## Homo sapiens NRIP1, Nuclear receptor-interacting protein 1

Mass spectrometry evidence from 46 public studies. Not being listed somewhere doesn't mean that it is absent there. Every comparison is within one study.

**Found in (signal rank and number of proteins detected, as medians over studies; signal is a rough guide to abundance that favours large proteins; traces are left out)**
- HFFF2 cells: #1900 of 6700 (1 study)
- Mast97 cells: #2500 of 8700 (1 study)
- MAST109 cells: #2600 of 8700 (1 study)
- KCNR cells: #3800 of 8700 (1 study)
- Flp-In T-REx 293 cells: #3900 of 8300 (1 study)
- EBC-1 cells: #3600 of 7100 (1 study)
- MCF7 cells: #3700 of 7500 (2 studies, 2500 to 5000)
- heart left ventricle: #3500 of 5500 (1 study)
- DKFZ-BT66 cells: #3600 of 5700 (1 study)
- HFFF2 cells (Homo sapiens with Human betaherpesvirus 5): #4200 of 6800 (1 study)
- MD55A3 cells: #4400 of 7700 (1 study)
- 1321N1 cells: #5400 of 11000 (1 study)
- urothelial cells (Homo sapiens with BK polyomavirus): #4800 of 7500 (1 study)
- SH-SY5Y cells: #5000 of 8100 (2 studies, 4900 to 5200)
- A375 cells: #5500 of 9000 (1 study)
- iPSC-derived retinal pigment epithelium: #5100 of 7600 (1 study)
- PC-3 cells: #5800 of 9000 (1 study)
- HCT116 cells: #6600 of 9900 (2 studies, 5900 to 7300)
- MDA-MB-468 cells: #7000 of 11000 (1 study)
- HEK293 cells: #7300 of 11000 (1 study)
- Huh7 cells: #7500 of 11000 (1 study)

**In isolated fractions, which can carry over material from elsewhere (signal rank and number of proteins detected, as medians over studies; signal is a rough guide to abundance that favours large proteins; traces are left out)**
- angular gyrus, sarkosyl-insoluble fraction: #990 of 4000 (1 study)

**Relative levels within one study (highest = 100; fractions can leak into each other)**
- upper aerodigestive tract cancer cell lines 100, biliary tract cancer cell lines 91, pleura cancer cell lines 87, pancreas cancer cell lines 84, down to autonomic ganglia cancer cell lines 17
- MCF7 cells 100, HCC1954 cells 76, HCC1937 cells 66, HCC1569 cells 55, down to BT-549 cells 31
- MCF7 cells 100, SUM149PT cells 84, HCC38 cells 81, CAL-51 cells 67, down to MDA-MB-157 cells 44
- MDA-MB-453 cells 100, MDA-MB-468 cells 92, SUM185PE cells 76, HCC1937 cells 61, down to BT-549 cells 44
- RCH-ACV cells 100, MHH-CALL-3 cells 70, ALL-PO cells 69, 697 cells 68, down to MOLT-13 cells 12

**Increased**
- WEHI-092 (10 µM, 6 h) vs DMSO [human DLD-1 colorectal cancer cells]: quantified only in WEHI-092 6 h (n=5)
- WEHI-092 (6 h) vs DMSO [human DLD-1 colorectal adenocarcinoma cells]: quantified only in WEHI-092 6 h (n=5)
- embryoid body differentiation vs undifferentiated stem cells [embryoid bodies differentiated from human HS980 embryonic stem cells vs human HS980 embryonic stem cells]: 2× (n=3)
- MG132 (from 2 h after infection) vs no MG132, in vaccinia virus infection at 12 h [human HFFF-TERT fibroblasts]: 3.8× (n=3)
- 8 uM Bortezomib (4 h) vs untreated, proliferative cells [human IMR90 lung fibroblasts]: 1.8× (n=4)
- 8 uM Bortezomib (4 h) vs untreated, senescent cells [human IMR90 lung fibroblasts]: 2× (n=4)
- day 1 vs day 0 of neuronal differentiation [H9 human embryonic stem cells differentiating into induced neurons by NGN2 induction]: 1.5× (n=2)
- day 2 vs day 0 of neuronal differentiation [H9 human embryonic stem cells differentiating into induced neurons by NGN2 induction]: 1.9× (n=2)
- day 4 vs day 0 of neuronal differentiation [H9 human embryonic stem cells differentiating into induced neurons by NGN2 induction]: 5.1× (n=2)
- day 6 vs day 0 of neuronal differentiation [H9 human embryonic stem cells differentiating into induced neurons by NGN2 induction]: 3.7× (n=2); this study has 3 more such comparisons
- day 3 of neuronal differentiation vs undifferentiated iPSCs [human KOLF2.1J iPSCs differentiated into neurons in culture]: 3.2× (n=5)
- day 7 of neuronal differentiation vs undifferentiated iPSCs [human KOLF2.1J iPSCs differentiated into neurons in culture]: 6.6× (n=5)
- day 10 of neuronal differentiation vs undifferentiated iPSCs [human KOLF2.1J iPSCs differentiated into neurons in culture]: 2.9× (n=5)
- day 4 of differentiation vs day 0 iPSCs [human Ff-I01 iPSCs differentiated into hepatocyte-like cells in 2D culture]: 2.7× (n=2)
- day 7 of differentiation vs day 0 iPSCs [human Ff-I01 iPSCs differentiated into hepatocyte-like cells in 2D culture]: 2.5× (n=3)
- day 9 of differentiation vs day 0 iPSCs [human Ff-I01 iPSCs differentiated into hepatocyte-like cells in 2D culture]: 2.9× (n=3)
- day 11 of differentiation vs day 0 iPSCs [human Ff-I01 iPSCs differentiated into hepatocyte-like cells in 2D culture]: 3.1× (n=3); this study has 2 more such comparisons
- erdafitinib-resistant vs parental [human JMSU1 bladder cancer cells]: 1.6× (n=3)
- differentiation day 2 (48 h) vs proliferating myoblasts (day -1) [immortalized human KM155C25 skeletal muscle satellite cells]: 1.3× (n=3)
- differentiation day 3 (72 h) vs proliferating myoblasts (day -1) [immortalized human KM155C25 skeletal muscle satellite cells]: 1.4× (n=3)
- differentiation day 4 (96 h) vs proliferating myoblasts (day -1) [immortalized human KM155C25 skeletal muscle satellite cells]: 1.3× (n=3)
- ALKAL2 (24 h) vs untreated [human NB1 neuroblastoma cells]: 2.2× (n=2)

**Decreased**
- SARS-CoV-2 infection (24 h) vs uninfected [human A549-ACE2 cells]: 1.7× (n=2)
- gefitinib-resistant HCC827/GR vs parental HCC827 [human HCC827 lung adenocarcinoma cells]: quantified only in HCC827 parental (n=3)
- 14 days on 2D polystyrene vs day 0 [CD34-positive hematopoietic stem cells from mobilized peripheral blood of healthy donors, expanded in vitro]: 2.8× (n=4)
- 14 days on 3D PDMS scaffolds vs day 0 [CD34-positive hematopoietic stem cells from mobilized peripheral blood of healthy donors, expanded in vitro]: 3.2× (n=4)
- Torin2 (24 h) vs DMSO [human HMC3 microglial cells]: 2× (n=3)
- RSL3 vs vehicle (DMSO) [human HT-1080 fibrosarcoma cells]: 1.4× (n=3)
- DMAG-17 (3 days) vs untreated [proliferative early-passage human IMR90 lung fibroblasts]: 1.8× (n=3)
- serum starvation (0.01% FBS, 1 day) vs complete medium [proliferative early-passage human IMR90 lung fibroblasts]: 2.6× (n=3)
- hydrogen peroxide (2 h, lysed 24 h later) vs untreated [proliferative early-passage human IMR90 lung fibroblasts]: quantified only in untreated (n=3)
- replicative senescence vs proliferative cells [human IMR90 lung fibroblasts]: 1.5× (n=4)
- long-term estrogen-deprived (LTED) cells in their own estrogen-free medium vs parental cells in normal medium [human MCF7 breast cancer cells]: 2.8× (n=3)
- tamoxifen-resistant (TAMR) cells with 4-hydroxytamoxifen vs parental cells in normal medium [human MCF7 breast cancer cells]: 9.1× (n=3)
- long-term estrogen deprivation vs parental regular medium [human MCF7 breast cancer cells]: 5.7× (n=3)
- ALKAL2 with lorlatinib vs ALKAL2 alone, 24 h [human NB1 neuroblastoma cells]: 2.5× (n=2)
- vvDD-IL15 vaccinia virus infection vs mock [human PANC-1 pancreatic carcinoma cells]: 1.6× (n=4)
- vvDD-IL2 vaccinia virus infection vs mock [human PANC-1 pancreatic carcinoma cells]: 1.8× (n=4)
- compound T (48 h) vs DMSO [human PC3 cells]: 4.3× (n=3)
- hypoxia vs normoxia, both at pH 6.4 [human SW1222 colorectal cancer cells]: 2.8× (n=3)

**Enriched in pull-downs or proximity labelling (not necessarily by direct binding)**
- BRD9-TurboID vs mCherry-TurboID control [streptavidin pull-downs of biotinylated proteins from human A549 cells expressing BRD9-TurboID vs streptavidin pull-downs of biotinylated proteins from human A549 cells expressing mCherry-TurboID]: 13× (n=3)
- BirA*-GR pull-down vs BirA* alone, both with dexamethasone [BioID streptavidin pull-downs of BirA*-GR from human Flp-In T-REx 293 cells vs streptavidin pull-downs of BirA* control from human Flp-In T-REx 293 cells]: quantified only in GR Dex (n=2)
- BioID-Myc-EYA4 pull-down vs BioID-Myc alone [streptavidin pull-downs of biotinylated proteins from human HEK293T cells expressing BioID-Myc constructs]: quantified only in BioID-EYA4 (n=4)
- MAFG miniTurbo pull-down (DMSO) vs NLS-miniTurbo control [streptavidin pull-downs of biotinylated proteins from human HEK293T cells expressing miniTurbo fusions]: quantified only in MAFG DMSO (n=2)
- ZNF746 miniTurbo pull-down (DMSO) vs NLS-miniTurbo control [streptavidin pull-downs of biotinylated proteins from human HEK293T cells expressing miniTurbo fusions]: quantified only in ZNF746 DMSO (n=3)

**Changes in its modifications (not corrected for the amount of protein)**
- K491 acetylation (P48552): MS-275 (3 µM, 24 h) vs untreated [human HAP1 cells]: 1.4× higher (n=3)
- K491 acetylation (P48552): HDAC3 knockout with catalytically inactive HDAC3 vs wild type [human HAP1 cells]: 3.8× higher (n=3)
- S252 phosphorylation (P48552): MRTX1257 (24 h) vs DMSO [human NCI-H358 lung cancer cells]: 1.6× higher (n=4)
- S518 phosphorylation (P48552): MRTX1257 (24 h) vs DMSO [human NCI-H358 lung cancer cells]: 1.3× lower (n=4)
- S807 phosphorylation (P48552): 10% serum (10 min) vs untreated [human BT-474 cells]: 2.3× higher (n=4)
- S807 phosphorylation (P48552): 10% serum (10 min) vs untreated [human cardiac myocytes (HCM) in culture]: 2.6× higher (n=4)
- S807 phosphorylation (P48552): 10% serum (10 min) vs untreated [human ML-1 cells]: 2.1× higher (n=4)